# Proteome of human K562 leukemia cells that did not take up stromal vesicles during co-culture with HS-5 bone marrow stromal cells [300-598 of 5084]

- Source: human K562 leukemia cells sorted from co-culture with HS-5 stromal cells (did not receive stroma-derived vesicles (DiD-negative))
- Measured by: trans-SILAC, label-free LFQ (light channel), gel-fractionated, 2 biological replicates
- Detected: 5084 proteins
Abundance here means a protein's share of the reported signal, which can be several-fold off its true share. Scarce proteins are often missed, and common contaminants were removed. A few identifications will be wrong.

MSH2 (DNA mismatch repair protein Msh2): 740 ppm; RPL21 (Large ribosomal subunit protein eL21): 730 ppm; SLC25A1 (Tricarboxylate transport protein, mitochondrial): 730 ppm; RPL9 (Large ribosomal subunit protein uL6): 730 ppm; BLVRB (Flavin reductase (NADPH)): 730 ppm; ISYNA1 (Inositol-3-phosphate synthase 1): 730 ppm; PCBP1 (Poly(rC)-binding protein 1): 730 ppm; TMEM33 (Transmembrane protein 33): 730 ppm; CALR (Calreticulin): 730 ppm; ILF3 (Interleukin enhancer-binding factor 3): 720 ppm; SSB (Lupus La protein): 720 ppm; HNRNPR (Heterogeneous nuclear ribonucleoprotein R): 710 ppm; RAB11B (Ras-related protein Rab-11B): 710 ppm; UPF1 (Regulator of nonsense transcripts 1): 700 ppm; DNAJA1 (DnaJ homolog subfamily A member 1): 700 ppm; HNRNPA3 (Heterogeneous nuclear ribonucleoprotein A3): 690 ppm; PSMD5 (26S proteasome non-ATPase regulatory subunit 5): 690 ppm; RPL17 (Large ribosomal subunit protein uL22): 690 ppm; TAGLN2 (Transgelin-2): 690 ppm; ARF1/ARF3 (ADP-ribosylation factor 1): 690 ppm; RPS14 (Small ribosomal subunit protein uS11): 690 ppm; CAP1 (Adenylyl cyclase-associated protein 1): 680 ppm; NRDC (Nardilysin): 680 ppm; RPL23A (Large ribosomal subunit protein uL23): 680 ppm; QARS1 (Glutamine--tRNA ligase): 680 ppm; GSTO1 (Glutathione S-transferase omega-1): 670 ppm; RPL11 (Large ribosomal subunit protein uL5): 660 ppm; STIP1 (Stress-induced-phosphoprotein 1): 660 ppm; ELAVL1 (ELAV-like protein 1): 660 ppm.
MCM4 (DNA replication licensing factor MCM4): 660 ppm; TXN (Thioredoxin): 660 ppm; IPO11 (Importin-11): 660 ppm; NSUN2 (RNA cytosine C(5)-methyltransferase NSUN2): 660 ppm; YWHAG (14-3-3 protein gamma): 660 ppm; HDAC2 (Histone deacetylase 2): 650 ppm; PSMA3 (Proteasome subunit alpha type-3): 650 ppm; RSL1D1 (Ribosomal L1 domain-containing protein 1): 650 ppm; NONO (Non-POU domain-containing octamer-binding protein): 640 ppm; EIF3E (Eukaryotic translation initiation factor 3 subunit E): 630 ppm; RPL5 (Large ribosomal subunit protein uL18): 630 ppm; FTL (Ferritin light chain): 620 ppm; PSMC5 (26S proteasome regulatory subunit 8): 620 ppm; ETF1 (Eukaryotic peptide chain release factor subunit 1): 620 ppm; RAP1B (Ras-related protein Rap-1b): 620 ppm; RANBP2 (E3 SUMO-protein ligase RanBP2): 610 ppm; MTREX (Exosome RNA helicase MTR4): 610 ppm; PDIA6 (Protein disulfide-isomerase A6): 610 ppm; PPP2R1A (Serine/threonine-protein phosphatase 2A 65 kDa regulatory subunit A alpha isoform): 610 ppm; DPP3 (Dipeptidyl peptidase 3): 610 ppm; MTHFD1 (C-1-tetrahydrofolate synthase, cytoplasmic): 610 ppm; RPL12 (Large ribosomal subunit protein uL11): 610 ppm; SFPQ (Splicing factor, proline- and glutamine-rich): 600 ppm; NUP133 (Nuclear pore complex protein Nup133): 600 ppm; PDCD11 (Protein RRP5 homolog): 600 ppm; FARSB (Phenylalanine--tRNA ligase beta subunit): 600 ppm; RUVBL2 (RuvB-like 2): 600 ppm; CAT (Catalase): 600 ppm; IGF2R (Cation-independent mannose-6-phosphate receptor): 590 ppm.
PRMT5 (Protein arginine N-methyltransferase 5): 590 ppm; SSR4 (Translocon-associated protein subunit delta): 590 ppm; SEC31A (Protein transport protein Sec31A): 590 ppm; ATP6V1A (V-type proton ATPase catalytic subunit A): 590 ppm; CMBL (Carboxymethylenebutenolidase homolog): 590 ppm; ATP1A1 (Sodium/potassium-transporting ATPase subunit alpha-1): 580 ppm; MCM3 (DNA replication licensing factor MCM3): 580 ppm; PLD3 (5'-3' exonuclease PLD3): 580 ppm; SPTBN1 (Spectrin beta chain, non-erythrocytic 1): 580 ppm; GOT2 (Aspartate aminotransferase, mitochondrial): 580 ppm; HSPH1 (Heat shock protein 105 kDa): 580 ppm; HADHB (Trifunctional enzyme subunit beta, mitochondrial): 570 ppm; MT-CO2 (Cytochrome c oxidase subunit 2): 570 ppm; RPL26 (Large ribosomal subunit protein uL24): 570 ppm; SLC2A1 (Solute carrier family 2, facilitated glucose transporter member 1): 570 ppm; NOP58 (Nucleolar protein 58): 570 ppm; CHD4 (Chromodomain-helicase-DNA-binding protein 4): 570 ppm; CAPN1 (Calpain-1 catalytic subunit): 560 ppm; DDX6 (Probable ATP-dependent RNA helicase DDX6): 560 ppm; LMNA (Prelamin-A/C): 560 ppm; NAMPT (Nicotinamide phosphoribosyltransferase): 560 ppm; IDH1 (Isocitrate dehydrogenase [NADP] cytoplasmic): 560 ppm; AFG3L2 (Mitochondrial inner membrane m-AAA protease component AFG3L2): 550 ppm; AIFM1 (Apoptosis-inducing factor 1, mitochondrial): 550 ppm; COPG2 (Coatomer subunit gamma-2): 550 ppm; VPS35 (Vacuolar protein sorting-associated protein 35): 550 ppm; UBE2N (Ubiquitin-conjugating enzyme E2 N): 550 ppm; GEMIN5 (Gem-associated protein 5): 550 ppm; RPS23 (Small ribosomal subunit protein uS12): 550 ppm.
USP7 (Ubiquitin carboxyl-terminal hydrolase 7): 550 ppm; UQCRC1 (Cytochrome b-c1 complex subunit 1, mitochondrial): 550 ppm; ECPAS (Proteasome adapter and scaffold protein ECM29): 550 ppm; EMC1 (ER membrane protein complex subunit 1): 550 ppm; PPA1 (Inorganic pyrophosphatase): 540 ppm; HAT1 (Histone acetyltransferase type B catalytic subunit): 540 ppm; RPL10 (Large ribosomal subunit protein uL16): 540 ppm; ATP5PB (ATP synthase peripheral stalk subunit b, mitochondrial): 540 ppm; GHITM (Growth hormone-inducible transmembrane protein): 530 ppm; NARS1 (Asparagine--tRNA ligase, cytoplasmic): 530 ppm; RPL19 (Large ribosomal subunit protein eL19): 520 ppm; ATP5F1C (ATP synthase F(1) complex subunit gamma, mitochondrial): 520 ppm; RPL27A (Large ribosomal subunit protein uL15): 520 ppm; COMT (Catechol O-methyltransferase): 520 ppm; XPOT (Exportin-T): 520 ppm; CUL1 (Cullin-1): 520 ppm; RPL30 (Large ribosomal subunit protein eL30): 520 ppm; ALDH1A2 (Retinal dehydrogenase 2): 520 ppm; IPO9 (Importin-9): 520 ppm; TMEM43 (Transmembrane protein 43): 520 ppm; HNRNPL (Heterogeneous nuclear ribonucleoprotein L): 520 ppm; LCP1 (Plastin-2): 520 ppm; UGGT1 (UDP-glucose:glycoprotein glucosyltransferase 1): 520 ppm; ETFA (Electron transfer flavoprotein subunit alpha, mitochondrial): 520 ppm; TTLL12 (Tubulin--tyrosine ligase-like protein 12): 510 ppm; MSH6 (DNA mismatch repair protein Msh6): 510 ppm; RAB1A (Ras-related protein Rab-1A): 510 ppm; LMAN1 (Protein ERGIC-53): 510 ppm; KPNA4 (Importin subunit alpha-3): 510 ppm.
CKB (Creatine kinase B-type): 510 ppm; LAMP2 (Lysosome-associated membrane glycoprotein 2): 510 ppm; CYB5R3 (NADH-cytochrome b5 reductase 3): 510 ppm; EIF3F (Eukaryotic translation initiation factor 3 subunit F): 500 ppm; SARS1 (Serine--tRNA ligase, cytoplasmic): 500 ppm; EIF4G1 (Eukaryotic translation initiation factor 4 gamma 1): 500 ppm; PFKP (ATP-dependent 6-phosphofructokinase, platelet type): 500 ppm; DDX1 (ATP-dependent RNA helicase DDX1): 500 ppm; ZMPSTE24 (CAAX prenyl protease 1 homolog): 500 ppm; PSMA5 (Proteasome subunit alpha type-5): 500 ppm; IPO7 (Importin-7): 500 ppm; SRM (Spermidine synthase): 500 ppm; VDAC3 (Non-selective voltage-gated ion channel VDAC3): 500 ppm; EIF5B (Eukaryotic translation initiation factor 5B): 500 ppm; BLMH (Bleomycin hydrolase): 490 ppm; PSMC6 (26S proteasome regulatory subunit 10B): 490 ppm; RPL34 (Large ribosomal subunit protein eL34): 490 ppm; PSMC1 (26S proteasome regulatory subunit 4): 490 ppm; RPL22 (Large ribosomal subunit protein eL22): 490 ppm; LRBA (Lipopolysaccharide-responsive and beige-like anchor protein): 490 ppm; H2AJ/H2AC14/H2AC12/… (Histone H2A.J): 490 ppm; FBL (rRNA 2'-O-methyltransferase fibrillarin): 490 ppm; RTN3 (Reticulon-3): 490 ppm; RRM1 (Ribonucleoside-diphosphate reductase large subunit): 490 ppm; MOGS (Mannosyl-oligosaccharide glucosidase): 480 ppm; IDE (Insulin-degrading enzyme): 480 ppm; MAPK1 (Mitogen-activated protein kinase 1): 480 ppm; IPO4 (Importin-4): 480 ppm; SNRPA (U1 small nuclear ribonucleoprotein A): 480 ppm.
EDC4 (Enhancer of mRNA-decapping protein 4): 480 ppm; RAB2A (Ras-related protein Rab-2A): 480 ppm; NUDT21 (Cleavage and polyadenylation specificity factor subunit 5): 470 ppm; PSMB5 (Proteasome subunit beta type-5): 470 ppm; TBRG4 (FAST kinase domain-containing protein 4): 470 ppm; TECR (Very-long-chain enoyl-CoA reductase): 460 ppm; PUF60 (Poly(U)-binding-splicing factor PUF60): 460 ppm; COPB2 (Coatomer subunit beta'): 460 ppm; ERLIN2 (Erlin-2): 450 ppm; EIF3C/EIF3CL (Eukaryotic translation initiation factor 3 subunit C): 450 ppm; FKBP4 (Peptidyl-prolyl cis-trans isomerase FKBP4): 450 ppm; PMPCA (Mitochondrial-processing peptidase subunit alpha): 450 ppm; SRP68 (Signal recognition particle subunit SRP68): 450 ppm; PABPC4 (Polyadenylate-binding protein 4): 450 ppm; SET (Protein SET): 450 ppm; ATIC (Bifunctional purine biosynthesis protein ATIC): 450 ppm; TUBB6 (Tubulin beta-6 chain): 450 ppm; NCSTN (Nicastrin): 450 ppm; EIF3I (Eukaryotic translation initiation factor 3 subunit I): 440 ppm; PFKL (ATP-dependent 6-phosphofructokinase, liver type): 440 ppm; BAG6 (Large proline-rich protein BAG6): 440 ppm; POR (NADPH--cytochrome P450 reductase): 440 ppm; RPS6KA1 (Ribosomal protein S6 kinase alpha-1): 440 ppm; EIF2S1 (Eukaryotic translation initiation factor 2 subunit 1): 440 ppm; UBE2L3/UBE2L5 (Ubiquitin-conjugating enzyme E2 L3): 440 ppm; OLA1 (Obg-like ATPase 1): 440 ppm; USP39 (Ubiquitin carboxyl-terminal hydrolase 39): 440 ppm; BZW1 (eIF5-mimic protein 2): 440 ppm; PSMC2 (26S proteasome regulatory subunit 7): 440 ppm.
BUB3 (Mitotic checkpoint protein BUB3): 440 ppm; ANK1 (Ankyrin-1): 440 ppm; ABCF2 (ATP-binding cassette sub-family F member 2): 440 ppm; SMCHD1 (Structural maintenance of chromosomes flexible hinge domain-containing protein 1): 440 ppm; SACM1L (Phosphatidylinositol-3-phosphatase SAC1): 440 ppm; MTOR (Serine/threonine-protein kinase mTOR): 440 ppm; DNM2 (Dynamin-2): 440 ppm; RPL24 (Large ribosomal subunit protein eL24): 430 ppm; PKLR (Pyruvate kinase PKLR): 430 ppm; SLC25A13 (Electrogenic aspartate/glutamate antiporter SLC25A13, mitochondrial): 430 ppm; NUP107 (Nuclear pore complex protein Nup107): 430 ppm; IMPDH2 (Inosine-5'-monophosphate dehydrogenase 2): 430 ppm; H2BC21/H2BC3/H2BC17/… (Histone H2B type 2-E): 430 ppm; GOT1 (Aspartate aminotransferase, cytoplasmic): 430 ppm; HACD3 (Very-long-chain (3R)-3-hydroxyacyl-CoA dehydratase 3): 430 ppm; BCAP31 (B-cell receptor-associated protein 31): 430 ppm; LMAN2 (Vesicular integral-membrane protein VIP36): 430 ppm; FARP2 (FERM, ARHGEF and pleckstrin domain-containing protein 2): 430 ppm; SMARCA4 (SWI/SNF-related matrix-associated actin-dependent regulator of chromatin subfamily A member 4): 420 ppm; CSDE1 (Cold shock domain-containing protein E1): 420 ppm; TXNDC5 (Thioredoxin domain-containing protein 5): 420 ppm; NCLN (BOS complex subunit NCLN): 420 ppm; STRAP (Serine-threonine kinase receptor-associated protein): 420 ppm; ACSL3 (Fatty acid CoA ligase Acsl3): 420 ppm; RPL31 (Large ribosomal subunit protein eL31): 410 ppm; FLOT2 (Flotillin-2): 410 ppm; VPS26A (Vacuolar protein sorting-associated protein 26A): 410 ppm; GTF2I (General transcription factor II-I): 410 ppm; ACTR2 (Actin-related protein 2): 410 ppm.
SEC63 (Translocation protein SEC63 homolog): 410 ppm; USP14 (Ubiquitin carboxyl-terminal hydrolase 14): 410 ppm; RPS19 (Small ribosomal subunit protein eS19): 410 ppm; PSMA1 (Proteasome subunit alpha type-1): 410 ppm; PSMB1 (Proteasome subunit beta type-1): 400 ppm; YWHAB (14-3-3 protein beta/alpha): 400 ppm; CFL1 (Cofilin-1): 400 ppm; SOD2 (Superoxide dismutase [Mn], mitochondrial): 400 ppm; AKR1C1 (Aldo-keto reductase family 1 member C1): 400 ppm; USO1 (General vesicular transport factor p115): 400 ppm; ANXA5 (Annexin A5): 400 ppm; EIF4G2 (Eukaryotic translation initiation factor 4 gamma 2): 400 ppm; NOMO2/NOMO3 (BOS complex subunit NOMO2): 400 ppm; HARS1 (Histidine--tRNA ligase, cytoplasmic): 400 ppm; AQR (RNA helicase aquarius): 400 ppm; ATP5PO (ATP synthase peripheral stalk subunit OSCP, mitochondrial): 400 ppm; VCP (Transitional endoplasmic reticulum ATPase): 400 ppm; EIF3M (Eukaryotic translation initiation factor 3 subunit M): 400 ppm; HSD17B10 (3-hydroxyacyl-CoA dehydrogenase type-2): 400 ppm; AGPS (Alkyldihydroxyacetonephosphate synthase, peroxisomal): 390 ppm; PDS5A (Sister chromatid cohesion protein PDS5 homolog A): 390 ppm; HCFC1 (Host cell factor 1): 390 ppm; MBOAT7 (Membrane-bound acylglycerophosphatidylinositol O-acyltransferase MBOAT7): 390 ppm; ACO2 (Aconitate hydratase, mitochondrial): 390 ppm; ANXA7 (Annexin A7): 390 ppm; SMPD4 (Sphingomyelin phosphodiesterase 4): 390 ppm; URB2 (Unhealthy ribosome biogenesis protein 2 homolog): 390 ppm; RER1 (Protein RER1): 390 ppm; CCAR2 (Cell cycle and apoptosis regulator protein 2): 390 ppm.
CACYBP (Calcyclin-binding protein): 390 ppm; PREP (Prolyl endopeptidase): 390 ppm; RPL35 (Large ribosomal subunit protein uL29): 380 ppm; USP15 (Ubiquitin carboxyl-terminal hydrolase 15): 380 ppm; PRPF6 (Pre-mRNA-processing factor 6): 380 ppm; ANP32A (Acidic leucine-rich nuclear phosphoprotein 32 family member A): 380 ppm; NOC4L (Nucleolar complex protein 4 homolog): 380 ppm; AP1G1 (AP-1 complex subunit gamma-1): 380 ppm; CASP8 (Caspase-8): 380 ppm; HSD17B4 (Peroxisomal multifunctional enzyme type 2): 380 ppm; UAP1 (UDP-N-acetylhexosamine pyrophosphorylase): 380 ppm; NMT1 (Glycylpeptide N-tetradecanoyltransferase 1): 380 ppm; HUWE1 (E3 ubiquitin-protein ligase HUWE1): 380 ppm; PSMD8 (26S proteasome non-ATPase regulatory subunit 8): 370 ppm; EIF2B1 (Translation initiation factor eIF2B subunit alpha): 370 ppm; PSMA7 (Proteasome subunit alpha type-7): 370 ppm; APRT (Adenine phosphoribosyltransferase): 370 ppm; SNRPD3 (Small nuclear ribonucleoprotein Sm D3): 370 ppm; MTA2 (Metastasis-associated protein MTA2): 370 ppm; NUP214 (Nuclear pore complex protein Nup214): 370 ppm; STAT3 (Signal transducer and activator of transcription 3): 370 ppm; U2AF2 (Splicing factor U2AF 65 kDa subunit): 370 ppm; RNPEP (Aminopeptidase B): 370 ppm; ANP32B (Acidic leucine-rich nuclear phosphoprotein 32 family member B): 370 ppm; USP9X (Ubiquitin carboxyl-terminal hydrolase 9X): 370 ppm; PYCR1 (Pyrroline-5-carboxylate reductase 1, mitochondrial): 370 ppm; PPP2R2A (Serine/threonine-protein phosphatase 2A 55 kDa regulatory subunit B alpha isoform): 370 ppm; IDH3A (Isocitrate dehydrogenase [NAD] subunit alpha, mitochondrial): 370 ppm; EHD1 (EH domain-containing protein 1): 370 ppm.
DCTN1 (Dynactin subunit 1): 360 ppm; PSMD14 (26S proteasome non-ATPase regulatory subunit 14): 360 ppm; MDH1 (Malate dehydrogenase, cytoplasmic): 360 ppm; MTHFD1L (Monofunctional C1-tetrahydrofolate synthase, mitochondrial): 360 ppm; MPP1 (55 kDa erythrocyte membrane protein): 360 ppm; SLC1A5 (Neutral amino acid transporter B(0)): 360 ppm; PI4KA (Phosphatidylinositol 4-kinase alpha): 360 ppm; UROD (Uroporphyrinogen decarboxylase): 360 ppm; PSMD7 (26S proteasome non-ATPase regulatory subunit 7): 360 ppm; ACADVL (Very long-chain specific acyl-CoA dehydrogenase, mitochondrial): 360 ppm; NCAPD2 (Condensin complex subunit 1): 360 ppm; THOC2 (THO complex subunit 2): 360 ppm; URB1 (Nucleolar pre-ribosomal-associated protein 1): 360 ppm; EIF3H (Eukaryotic translation initiation factor 3 subunit H): 360 ppm; ANXA11 (Annexin A11): 360 ppm; UNC13D (Protein unc-13 homolog D): 360 ppm; TIMM44 (Mitochondrial import inner membrane translocase subunit TIM44): 360 ppm; ADH5 (Alcohol dehydrogenase class-3): 360 ppm; EPB41 (Protein 4.1): 350 ppm; PSMA6 (Proteasome subunit alpha type-6): 350 ppm; PSMB6 (Proteasome subunit beta type-6): 350 ppm; WDR12 (Ribosome biogenesis protein WDR12): 350 ppm; ACOX1 (Peroxisomal acyl-coenzyme A oxidase 1): 350 ppm; SAR1A (Small COPII coat GTPase SAR1A): 350 ppm; RUVBL1 (RuvB-like 1): 350 ppm; PNP (Purine nucleoside phosphorylase): 350 ppm; ARPC2 (Actin-related protein 2/3 complex subunit 2): 350 ppm; MTCH2 (Mitochondrial carrier homolog 2): 350 ppm; ACTR1A (Alpha-centractin): 350 ppm.
SSBP1 (Single-stranded DNA-binding protein, mitochondrial): 350 ppm; EIF3D (Eukaryotic translation initiation factor 3 subunit D): 340 ppm; PRDX3 (Thioredoxin-dependent peroxide reductase, mitochondrial): 340 ppm; DLAT (Dihydrolipoyllysine-residue acetyltransferase component of pyruvate dehydrogenase complex, mitochondrial): 340 ppm; SMARCC1 (SWI/SNF complex subunit SMARCC1): 340 ppm; XAB2 (Pre-mRNA-splicing factor SYF1): 340 ppm; LETM1 (Mitochondrial proton/calcium exchanger protein): 340 ppm; TOMM70 (Mitochondrial import receptor subunit TOM70): 340 ppm; API5 (Apoptosis inhibitor 5): 340 ppm.